# Protein abundance in whole mouse brain lysate after sham or LCMV intracranial injection (1 to 276 of 4974)

Adult mice received an intracranial injection of lymphocytic choriomeningitis virus (LCMV), an arenavirus that infects the central nervous system, or a sham injection. Whole brains were harvested 2 or 4 days later, during early infection, and whole-tissue lysates were profiled. Sham and infected brains from both time points are combined here, so the list describes general brain protein content rather than infection effects.

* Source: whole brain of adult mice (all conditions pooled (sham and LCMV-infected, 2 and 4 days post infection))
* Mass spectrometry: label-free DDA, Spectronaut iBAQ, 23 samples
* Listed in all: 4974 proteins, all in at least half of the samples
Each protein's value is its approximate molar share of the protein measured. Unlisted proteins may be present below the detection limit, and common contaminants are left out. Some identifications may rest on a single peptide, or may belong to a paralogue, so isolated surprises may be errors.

Histone H4 (H4c1): 3.7%; Tubulin beta-4B chain (Tubb4b): 3.5%; Actin, cytoplasmic 2 (Actg1): 3.1%; Myelin proteolipid protein (Plp1): 2.3%; Beta-globin (Hbb-bs): 2.2%; Myelin basic protein (Mbp): 2%; Glyceraldehyde-3-phosphate dehydrogenase (Gapdh): 1.8%; Creatine kinase B-type (Ckb): 1.6%; Hemoglobin subunit alpha (Hba): 1.3%; ATP synthase F(1) complex catalytic subunit beta, mitochondrial (Atp5f1b): 1.1%; Sodium/potassium-transporting ATPase subunit beta-1 (Atp1b1): 1%.
Malate dehydrogenase, mitochondrial (Mdh2): 0.92%; 2',3'-cyclic-nucleotide 3'-phosphodiesterase (Cnp): 0.88%; Peptidyl-prolyl cis-trans isomerase A (Ppia): 0.84%; ADP/ATP translocase 2 (Slc25a5): 0.77%; 14-3-3 protein zeta/delta (Ywhaz): 0.73%; ATP synthase F(1) complex subunit alpha, mitochondrial (Atp5f1a): 0.71%; Dihydropyrimidinase-related protein 2 (Dpysl2): 0.7%; Pyruvate kinase PKM (Pkm): 0.69%; ATP synthase F(0) complex subunit f, mitochondrial (Atp5mf): 0.67%; ADP/ATP translocase 1 (Slc25a4): 0.66%; Malate dehydrogenase, cytoplasmic (Mdh1): 0.65%.
Tubulin beta-3 chain (Tubb3): 0.64%; Cytochrome c oxidase subunit 6B1 (Cox6b1): 0.56%; Heat shock cognate 71 kDa protein (Hspa8): 0.54%; Cytochrome c oxidase subunit 6C (Cox6c): 0.53%; Phosphoglycerate mutase 1 (Pgam1): 0.53%; Phosphatidylethanolamine-binding protein 1 (Pebp1): 0.51%; Fructose-bisphosphate aldolase A (Aldoa): 0.47%; Tubulin beta-2A chain (Tubb2a): 0.47%; Cytochrome c oxidase subunit 4 isoform 1, mitochondrial (Cox4i1): 0.46%; Gamma-enolase (Eno2): 0.46%; Aspartate aminotransferase, mitochondrial (Got2): 0.43%.
Guanine nucleotide-binding protein G(o) subunit alpha (Gnao1): 0.43%; Alpha-enolase (Eno1): 0.42%; Syntaxin-binding protein 1 (Stxbp1): 0.42%; Triosephosphate isomerase (Tpi1): 0.4%; Glutamine synthetase (Glul): 0.39%; ATP synthase peripheral stalk subunit OSCP, mitochondrial (Atp5po): 0.39%; ATP synthase F(0) complex subunit e, mitochondrial (Atp5me): 0.38%; Cytochrome c, somatic (Cycs): 0.37%; Aconitate hydratase, mitochondrial (Aco2): 0.36%; Tubulin alpha-3 chain (Tuba3a): 0.35%; Aspartate aminotransferase, cytoplasmic (Got1): 0.35%.
Solute carrier family 25 member 3 (Slc25a3): 0.35%; L-lactate dehydrogenase B chain (Ldhb): 0.33%; Peroxiredoxin-5, mitochondrial (Prdx5): 0.32%; Beta-synuclein (Sncb): 0.31%; Syntaxin-1B (Stx1b): 0.3%; ADP-ribosylation factor 3 (Arf3): 0.3%; Elongation factor 1-alpha 1 (Eef1a1): 0.3%; 160 kDa neurofilament protein (Nefm): 0.29%; 10 kDa heat shock protein, mitochondrial (Hspe1): 0.29%; Neurofilament light polypeptide (Nefl): 0.29%; Fructose-bisphosphate aldolase C (Aldoc): 0.29%.
Phosphoglycerate kinase 1 (Pgk1): 0.29%; Voltage-dependent anion-selective channel protein 1 (Vdac1): 0.28%; Citrate synthase, mitochondrial (Cs): 0.28%; Guanine nucleotide-binding protein G(I)/G(S)/G(T) subunit beta-2 (Gnb2): 0.28%; Creatine kinase U-type, mitochondrial (Ckmt1): 0.28%; Nucleoside diphosphate kinase A (Nme1): 0.28%; Synaptosomal-associated protein 25 (Snap25): 0.27%; Macrophage migration inhibitory factor (Mif): 0.27%; Cytochrome c oxidase subunit NDUFA4 (Ndufa4): 0.27%; ATP synthase peripheral stalk subunit d, mitochondrial (Atp5pd): 0.27%; Cofilin-1 (Cfl1): 0.27%.
ATP synthase F(0) complex subunit g, mitochondrial (Atp5mg): 0.27%; Alpha-internexin (Ina): 0.26%; Peptidyl-prolyl cis-trans isomerase FKBP1A (Fkbp1a): 0.26%; Sodium/potassium-transporting ATPase subunit alpha-2 (Atp1a2): 0.26%; ATP synthase subunit gamma (Atp5c1): 0.25%; Heat shock protein HSP 90-beta (Hsp90ab1): 0.25%; Glutathione S-transferase Mu 1 (Gstm1): 0.24%; Glutamate dehydrogenase 1, mitochondrial (Glud1): 0.24%; Dynamin GTPase (Dnm1): 0.24%; 14-3-3 protein epsilon (Ywhae): 0.24%; Ubiquitin carboxyl-terminal hydrolase isozyme L1 (Uchl1): 0.23%.
Peroxiredoxin-6 (Prdx6): 0.23%; Cytochrome c oxidase subunit 2 (Mtco2): 0.23%; Tubulin beta-4A chain (Tubb4a): 0.22%; Cytochrome b-c1 complex subunit 2, mitochondrial (Uqcrc2): 0.22%; Carbonic anhydrase 2 (Ca2): 0.22%; Isocitrate dehydrogenase [NAD] subunit alpha, mitochondrial (Idh3a): 0.21%; Synapsin-1 (Syn1): 0.21%; Cytochrome b-c1 complex subunit 1, mitochondrial (Uqcrc1): 0.21%; Vesicle-fusing ATPase (Nsf): 0.2%; Excitatory amino acid transporter 2 (Slc1a2): 0.2%; Superoxide dismutase [Mn], mitochondrial (Sod2): 0.2%.
Neuronal membrane glycoprotein M6-a (Gpm6a): 0.2%; V-type proton ATPase catalytic subunit A (Atp6v1a): 0.2%; Tubulin alpha-1C chain (Tuba1c): 0.2%; Visinin-like protein 1 (Vsnl1): 0.2%; Sodium/potassium-transporting ATPase subunit beta-2 (Atp1b2): 0.2%; V-type proton ATPase subunit B, brain isoform (Atp6v1b2): 0.2%; Glial fibrillary acidic protein (Gfap): 0.19%; Pyruvate dehydrogenase E1 component subunit beta, mitochondrial (Pdhb): 0.19%; Non-selective voltage-gated ion channel VDAC2 (Vdac2): 0.19%; Peroxiredoxin-1 (Prdx1): 0.19%; Tubulin beta-5 chain (Tubb5): 0.19%.
Superoxide dismutase [Cu-Zn] (Sod1): 0.18%; Histone H1.3 (H1-3): 0.18%; 4-aminobutyrate aminotransferase, mitochondrial (Abat): 0.18%; Pyruvate dehydrogenase E1 component subunit alpha, somatic form, mitochondrial (Pdha1): 0.18%; Albumin (Alb): 0.18%; Brain acid soluble protein 1 (Basp1): 0.18%; Actin, aortic smooth muscle (Acta2): 0.18%; Cytochrome c1, heme protein, mitochondrial (Cyc1): 0.17%; Dihydropyrimidinase-related protein 1 (Crmp1): 0.17%; CDGSH iron-sulfur domain-containing protein 1 (Cisd1): 0.17%; ATP synthase F(1) complex subunit epsilon, mitochondrial (Atp5f1e): 0.17%.
V-type proton ATPase subunit E 1 (Atp6v1e1): 0.16%; L-lactate dehydrogenase A chain (Ldha): 0.16%; 14-3-3 protein gamma (Ywhag): 0.16%; Acyl-CoA-binding protein (Dbi): 0.16%; Parvalbumin alpha (Pvalb): 0.16%; Reticulon (Rtn1): 0.16%; Rho GDP-dissociation inhibitor 1 (Arhgdia): 0.16%; Glucose-6-phosphate isomerase (Gpi): 0.16%; Isocitrate dehydrogenase (Idh3b): 0.16%; Spectrin alpha chain, non-erythrocytic 1 (Sptan1): 0.15%; Peroxiredoxin-2 (Prdx2): 0.15%.
Calretinin (Calb2): 0.15%; NADH dehydrogenase [ubiquinone] 1 alpha subcomplex subunit 13 (Ndufa13): 0.15%; Cytochrome b-c1 complex subunit 8 (Uqcrq): 0.15%; NADH dehydrogenase [ubiquinone] 1 beta subcomplex subunit 4 (Ndufb4): 0.15%; Glutathione S-transferase P 1 (Gstp1): 0.15%; Synapsin-2 (Syn2): 0.15%; Profilin-2 (Pfn2): 0.14%; NAD-dependent protein deacetylase sirtuin-2 (Sirt2): 0.14%; Calcium/calmodulin-dependent protein kinase type II subunit alpha (Camk2a): 0.14%; Excitatory amino acid transporter 1 (Slc1a3): 0.14%; Transgelin-3 (Tagln3): 0.14%.
Guanine nucleotide-binding protein G(I)/G(S)/G(T) subunit beta-1 (Gnb1): 0.14%; Cytochrome c oxidase subunit 5A, mitochondrial (Cox5a): 0.14%; Sodium/potassium-transporting ATPase subunit alpha-1 (Atp1a1): 0.14%; Transforming protein RhoA (Rhoa): 0.14%; 60 kDa heat shock protein, mitochondrial (Hspd1): 0.14%; Heat shock protein HSP 90-alpha (Hsp90aa1): 0.13%; Calcium/calmodulin-dependent protein kinase (Camk2b): 0.13%; 14-3-3 protein eta (Ywhah): 0.13%; Histone H1.0 (H1-0): 0.13%; Synaptogyrin-1 (Syngr1): 0.13%; Rab GDP dissociation inhibitor alpha (Gdi1): 0.12%.
Parkinson disease protein 7 homolog (Park7): 0.12%; NADH dehydrogenase [ubiquinone] 1 beta subcomplex subunit 10 (Ndufb10): 0.12%; V-type proton ATPase 116 kDa subunit a 1 (Atp6v0a1): 0.12%; Ubiquitin-conjugating enzyme E2 N (Ube2n): 0.12%; ATP synthase F1 subunit epsilon (Atpif1): 0.12%; Dihydropteridine reductase (Qdpr): 0.12%; Actin, cytoplasmic 1 (Actb): 0.12%; Protein NDRG2 (Ndrg2): 0.12%; Tubulin polymerization-promoting protein (Tppp): 0.12%; Mitochondrial 2-oxoglutarate/malate carrier protein (Slc25a11): 0.11%; Non-selective voltage-gated ion channel VDAC3 (Vdac3): 0.11%.
Synaptotagmin-1 (Syt1): 0.11%; Neurofilament heavy polypeptide (Nefh): 0.11%; Claudin-11 (Cldn11): 0.11%; NADH dehydrogenase [ubiquinone] 1 alpha subcomplex subunit 7 (Ndufa7): 0.11%; Histone H1.4 (H1-4): 0.11%; Electrogenic aspartate/glutamate antiporter SLC25A12, mitochondrial (Slc25a12): 0.11%; ATP synthase F(0) complex subunit k, mitochondrial (Atp5mk): 0.11%; NADH-ubiquinone oxidoreductase 75 kDa subunit, mitochondrial (Ndufs1): 0.11%; Beta-soluble NSF attachment protein (Napb): 0.11%; Synaptophysin (Syp): 0.1%; ATP synthase F(1) complex subunit delta, mitochondrial (Atp5f1d): 0.1%.
ATP synthase peripheral stalk subunit b, mitochondrial (Atp5pb): 0.1%; NADH dehydrogenase [ubiquinone] 1 alpha subcomplex subunit 5 (Ndufa5): 0.1%; Guanine nucleotide-binding protein G(i) subunit alpha-2 (Gnai2): 0.1%; Syntaxin-1A (Stx1a): 0.1%; Cytochrome b-c1 complex subunit 9 (Uqcr10): 0.1%; 14-3-3 protein beta/alpha (Ywhab): 0.1%; Transketolase (Tkt): 0.1%; Ras-related protein Rab-3A (Rab3a): 0.1%; Fatty acid-binding protein 5 (Fabp5): 0.1%; AP-2 complex subunit mu (Ap2m1): 0.1%; Ras-related protein Rap-1A (Rap1a): 0.1%.
Synaptotagmin (Syt2): 0.1%; Ras-related protein Rab-7a (Rab7a): 0.098%; Dynein light chain 1, cytoplasmic (Dynll1): 0.098%; Cytochrome b-c1 complex subunit Rieske, mitochondrial (Uqcrfs1): 0.097%; Hippocalcin-like protein 4 (Hpcal4): 0.097%; Heterogeneous nuclear ribonucleoproteins A2/B1 (Hnrnpa2b1): 0.097%; Myelin-associated oligodendrocyte basic protein (Mobp): 0.096%; Alpha-synuclein (Snca): 0.096%; Neuron-specific calcium-binding protein hippocalcin (Hpca): 0.096%; Profilin-1 (Pfn1): 0.095%; NADH dehydrogenase [ubiquinone] flavoprotein 2, mitochondrial (Ndufv2): 0.095%.
NADH dehydrogenase [ubiquinone] iron-sulfur protein 3, mitochondrial (Ndufs3): 0.094%; Protein MAL2 (Mal2): 0.094%; Rab GDP dissociation inhibitor beta (Gdi2): 0.092%; Contactin-1 (Cntn1): 0.091%; Adenosine 5'-monophosphoramidase HINT1 (Hint1): 0.091%; ATP-dependent 6-phosphofructokinase, muscle type (Pfkm): 0.09%; Predicted gene 17087 (Gm17087): 0.089%; Spectrin beta chain, non-erythrocytic 1 (Sptbn1): 0.089%; Protein phosphatase 3 catalytic subunit alpha (Ppp3ca): 0.088%; Neural cell adhesion molecule 1 (Ncam1): 0.088%; Microtubule-associated protein 1 light chain 3 beta (Map1lc3b): 0.088%.
Ras-related protein Rab-11B (Rab11b): 0.087%; Dihydrolipoyllysine-residue acetyltransferase component of pyruvate dehydrogenase complex, mitochondrial (Dlat): 0.087%; NADH dehydrogenase [ubiquinone] iron-sulfur protein 2, mitochondrial (Ndufs2): 0.086%; Succinate--CoA ligase [ADP-forming] subunit beta, mitochondrial (Sucla2): 0.086%; Mitochondrial glutamate carrier 1 (Slc25a22): 0.086%; Glutathione S-transferase Mu 7 (Gstm7): 0.085%; Dynein light chain 2, cytoplasmic (Dynll2): 0.085%; Glycogen phosphorylase, brain form (Pygb): 0.085%; 2-iminobutanoate/2-iminopropanoate deaminase (Rida): 0.085%; NADH dehydrogenase [ubiquinone] iron-sulfur protein 5 (Ndufs5): 0.085%; Acetyl-CoA acetyltransferase, mitochondrial (Acat1): 0.084%.
Actin-related protein 2 (Actr2): 0.083%; AP-2 complex subunit beta (Ap2b1): 0.083%; 14-3-3 protein theta (Ywhaq): 0.083%; NADH dehydrogenase [ubiquinone] 1 beta subcomplex subunit 11, mitochondrial (Ndufb11): 0.083%; Serine/threonine-protein phosphatase 2A 65 kDa regulatory subunit A alpha isoform (Ppp2r1a): 0.081%; Glutathione S-transferase 3, mitochondrial (Mgst3): 0.081%; Protein kinase C and casein kinase substrate in neurons protein 1 (Pacsin1): 0.081%; Synaptogyrin-3 (Syngr3): 0.081%; EF-hand domain-containing protein D2 (Efhd2): 0.08%; NADH dehydrogenase [ubiquinone] 1 alpha subcomplex subunit 8 (Ndufa8): 0.08%; NADH dehydrogenase [ubiquinone] 1 beta subcomplex subunit 9 (Ndufb9): 0.08%.
AP-2 complex subunit sigma (Ap2s1): 0.08%; Beta-actin-like protein 2 (Actbl2): 0.079%; NADH dehydrogenase [ubiquinone] 1 alpha subcomplex subunit 2 (Ndufa2): 0.078%; Myelin-associated glycoprotein (Mag): 0.078%; Elongation factor 1-alpha 2 (Eef1a2): 0.076%; Alpha globin 1 (Hba-a1): 0.076%; Endoplasmic reticulum chaperone BiP (Hspa5): 0.075%; NADH dehydrogenase [ubiquinone] 1 beta subcomplex subunit 6 (Ndufb6): 0.075%; Clathrin coat assembly protein AP180 (Snap91): 0.075%; Succinate--CoA ligase [ADP/GDP-forming] subunit alpha, mitochondrial (Suclg1): 0.075%; Adenylate kinase isoenzyme 1 (Ak1): 0.075%.
Ras-related protein Rab-6A (Rab6a): 0.075%; Transcriptional activator protein Pur-alpha (Pura): 0.075%; Transitional endoplasmic reticulum ATPase (Vcp): 0.074%; Dihydrolipoyl dehydrogenase, mitochondrial (Dld): 0.074%; Stress-70 protein, mitochondrial (Hspa9): 0.074%; Serine/threonine-protein phosphatase 2A catalytic subunit alpha isoform (Ppp2ca): 0.074%; Heterogeneous nuclear ribonucleoprotein K (Hnrnpk): 0.074%; V-type proton ATPase subunit d 1 (Atp6v0d1): 0.074%; V-type proton ATPase subunit G 2 (Atp6v1g2): 0.073%; Septin-7 (Septin7): 0.072%; AP-2 complex subunit alpha-1 (Ap2a1): 0.072%.
Ubiquitin-conjugating enzyme E2 variant 1 (Ube2v1): 0.071%; GTP-binding nuclear protein Ran (Ran): 0.071%; Sideroflexin-3 (Sfxn3): 0.07%; 2-oxoglutarate dehydrogenase complex component E1 (Ogdh): 0.07%; Alpha-crystallin B chain (Cryab): 0.069%; Neurochondrin (Ncdn): 0.069%; Electron transfer flavoprotein subunit beta (Etfb): 0.069%; NADH dehydrogenase [ubiquinone] 1 subunit C2 (Ndufc2): 0.068%; Small ribosomal subunit protein uS11 (Rps14): 0.068%; Coactosin-like protein (Cotl1): 0.067%; Protein disulfide-isomerase A3 (Pdia3): 0.066%.
Glutamine amidotransferase-like class 1 domain-containing protein 3, mitochondrial (Gatd3): 0.066%; Fatty acid-binding protein, heart (Fabp3): 0.065%; Calbindin (Calb1): 0.065%; Myosin regulatory light chain 12B (Myl12b): 0.064%; F-actin-capping protein subunit beta (Capzb): 0.064%; Ubiquitin-like modifier-activating enzyme 1 (Uba1): 0.064%; Microtubule-associated protein 6 (Map6): 0.064%; Ras-related protein Rab-1A (Rab1a): 0.064%; Fumarate hydratase, mitochondrial (Fh): 0.064%; Carbonyl reductase [NADPH] 1 (Cbr1): 0.064%; Lactoylglutathione lyase (Glo1): 0.063%.
NADH dehydrogenase [ubiquinone] 1 beta subcomplex subunit 7 (Ndufb7): 0.063%; Thioredoxin (Txn): 0.063%; Synaptic vesicle membrane protein VAT-1 homolog (Vat1): 0.063%; Glutathione S-transferase Mu 5 (Gstm5): 0.063%; Isocitrate dehydrogenase [NAD] subunit gamma 1, mitochondrial (Idh3g): 0.063%; Elongation factor Tu, mitochondrial (Tufm): 0.062%; Alpha-soluble NSF attachment protein (Napa): 0.062%; Ras-related protein Rab-14 (Rab14): 0.062%; Sodium- and chloride-dependent GABA transporter 3 (Slc6a11): 0.062%; Plasma membrane calcium-transporting ATPase 1 (Atp2b1): 0.062%; Calreticulin (Calr): 0.061%.
Succinate dehydrogenase [ubiquinone] iron-sulfur subunit, mitochondrial (Sdhb): 0.061%.

Myelin components such as proteolipid protein, myelin basic protein and CNPase rank near the top, alongside neuronal proteins like syntaxin-binding protein 1, beta-synuclein and gamma-enolase. Glycolytic enzymes, mitochondrial respiratory proteins and tubulins are also prominent. Haemoglobin chains rank high, likely reflecting blood retained in the tissue.